## Hordeum vulgare A0A287GP94 (Uncharacterized protein)

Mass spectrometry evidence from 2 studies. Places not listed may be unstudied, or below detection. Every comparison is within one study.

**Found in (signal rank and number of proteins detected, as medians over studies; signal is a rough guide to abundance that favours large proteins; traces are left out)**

• shoot  #180 of 1800 (1 study)
• root  #240 of 1900 (1 study)

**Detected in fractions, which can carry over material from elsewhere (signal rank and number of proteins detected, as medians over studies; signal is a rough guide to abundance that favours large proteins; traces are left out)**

• root tip, chromosomes  #320 of 3400 (1 study)
• root tip, chromosome-depleted fraction  #480 of 4200 (1 study)

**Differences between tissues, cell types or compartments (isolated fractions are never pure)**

• Hordeum vulgare; shoot vs root, untreated: 1.5× higher (n=3)